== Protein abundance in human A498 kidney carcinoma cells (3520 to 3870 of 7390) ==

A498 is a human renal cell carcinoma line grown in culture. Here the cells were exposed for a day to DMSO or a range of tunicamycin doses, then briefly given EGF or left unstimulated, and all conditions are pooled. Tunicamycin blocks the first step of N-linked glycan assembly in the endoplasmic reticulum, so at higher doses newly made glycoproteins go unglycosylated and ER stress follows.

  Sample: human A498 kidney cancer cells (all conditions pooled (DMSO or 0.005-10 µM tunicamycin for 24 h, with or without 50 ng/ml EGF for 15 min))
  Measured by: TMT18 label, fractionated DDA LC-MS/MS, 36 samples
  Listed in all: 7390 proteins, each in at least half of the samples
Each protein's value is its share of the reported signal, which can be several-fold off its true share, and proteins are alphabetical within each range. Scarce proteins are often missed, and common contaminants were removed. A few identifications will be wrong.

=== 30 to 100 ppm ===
  AATF
  ABCB6
  ABCC2
  ACSF3
  AFG2B
  AFTPH
  AKAP10
  AKT1
  ALG1
  ALG5
  AMZ2
  ANAPC4
  ANAPC7
  ANKRD52
  ANP32E
  APBB2
  ARHGAP10
  ARHGAP18
  ARHGAP21
  ARMC6
  ATF2
  ATP11C
  ATP5MF
  AVEN
  B3GLCT
  BAZ2B
  BCAR3
  BCKDK
  BID
  BIRC2
  BLOC1S1
  BMP1
  BORCS6
  BRCC3
  C12orf57
  C1QL1
  C1S
  CADM1
  CANT1
  CAPS
  CASP4
  CBL
  CBR4
  CCDC127
  CCDC71L
  CCNH
  CD47
  CD99
  CDC40
  CEBPB
  CEP350
  CEP55
  CETN2
  CFDP1
  CHM
  CHMP1B
  CNNM4
  COA6
  COL6A2
  COMMD10
  COMMD3
  COPS7A
  COQ9
  CRYBG3
  CSTF1
  CTDP1
  CUL7
  CWC27
  CYBA
  CYP20A1
  DAGLB
  DCAF13
  DCAF8
  DCP1A
  DCUN1D3
  DDX28
  DDX31
  DDX47
  DHCR7
  DHTKD1
  DIAPH3
  DICER1
  DIP2C
  DNAJB6
  DNAJC17
  DOCK6
  DOK1
  DPYD
  DTD1
  DUS2
  DUSP12
  DUSP23
  DYNLT1
  EEFSEC
  EIF2B5
  EPB41L5
  EPG5
  EPN2
  ERI1
  ETHE1
  EXOSC9
  FADS2
  FANCI
  FILIP1L
  FIS1
  FRG1
  FRMD8
  GCFC2
  GCSH
  GGA2
  GLE1
  GLRX
  GNAI3
  GNB4
  GPALPP1
  GPATCH1
  GPATCH8
  GPD1L
  GPRC5A
  GRB10
  GTF3C3
  GTPBP1
  GTPBP10
  GUCY1B1
  GULP1
  H1-3
  HEMK2
  HPS5
  HPS6
  HSBP1
  HSD17B8
  HSPA12A
  HYPK
  IBTK
  IGSF8
  IMUP
  INTS6
  IPO11
  IQGAP3
  IRF3
  ISCU
  ISG15
  ISOC1
  ITGA5
  ITPK1
  KCTD10
  KCTD12
  KDSR
  KIF1B
  KIF3A
  KIF3B
  KIRREL1
  KNOP1
  LAMP2
  LAMTOR2
  LAMTOR5
  LANCL2
  LHPP
  LIPA
  LMAN2L
  LPIN1
  LPIN3
  LXN
  MAGT1
  MAP3K7
  MAPKAPK5
  MAPT
  MCCC1
  MED1
  MED15
  METTL16
  METTL26
  METTL3
  MICOS13
  MIER1
  MIX23
  MKI67
  MMAA
  MOCS3
  MPHOSPH6
  MRPL21
  MRPL22
  MRPL28
  MRPL30
  MRPL38
  MRPL41
  MRPL49
  MRPL50
  MTFR1
  MTG1
  MTHFS
  MTIF3
  MTM1
  MTSS2
  MVK
  MYD88
  MYH14
  NACC2
  NCAPG2
  NCOR1
  NDC80
  NDUFA11
  NDUFB11
  NDUFB3
  NDUFB4
  NDUFB5
  NDUFS6
  NEK1
  NEMF
  NFS1
  NMT2
  NOP53
  NPM3
  NSD2
  NUBP1
  NUDT12
  ORC2
  ORC4
  OSBPL10
  PAIP2
  PAXBP1
  PCF11
  PDCL3
  PDP1
  PEX14
  PFKFB3
  PGM2L1
  PHACTR4
  PHLDA3
  PIH1D1
  PIP4K2A
  PLCB4
  POGLUT1
  POLD2
  POLR2G
  POLR2H
  PPIL2
  PPM1A
  PPP1R12C
  PPP2R5A
  PPP6R2
  PSMF1
  PSMG1
  PTBP3
  PTDSS1
  PTTG1IP
  PVR
  RAB22A
  RAB27A
  RAB3B
  RAB5A
  RAB5B
  RABL6
  RAD23A
  RANBP10
  RBBP5
  RBM33
  RBM45
  RDH14
  REL
  RIDA
  RIMOC1
  RIN1
  RMC1
  RNASEL
  RND3
  RNF14
  RNF31
  RPP30
  RRP7A
  RSBN1L
  RSF1
  RTF2
  SAP30
  SCARB1
  SDF2
  SDF2L1
  SELENOF
  SETDB1
  SF3B4
  SHB
  SHFL
  SIRT2
  SIRT5
  SLC27A4
  SLC35B2
  SLC38A10
  SLC44A1
  SLC7A5
  SMAD4
  SMARCAD1
  SNRPE
  SNX29
  SNX7
  SP1
  SPEN
  SRA1
  SRCAP
  STAMBPL1
  STEEP1
  STXBP1
  STXBP4
  STXBP6
  SYK
  SYNGR2
  SZRD1
  TAF6
  TANK
  TAP2
  TASOR
  TBC1D24
  TBCC
  TDP1
  TDP2
  TELO2
  TENT4B
  THEM6
  THOC5
  THYN1
  TIA1
  TMA16
  TMCO1
  TMEM106B
  TMEM87A
  TMOD1
  TMX2
  TNRC6A
  TOMM40
  TOMM5
  TRIM32
  TRIM38
  TRMT2A
  TSC2
  TSEN34
  UBE2Q1
  UHRF1
  UQCC2
  USP16
  USP25
  UXS1
  WASHC3
  WDHD1
  WDR46
  WDR48
  WIPI2
  YES1
  YME1L1
  ZDHHC13
  ZKSCAN1
  ZNF330
  ZNRD2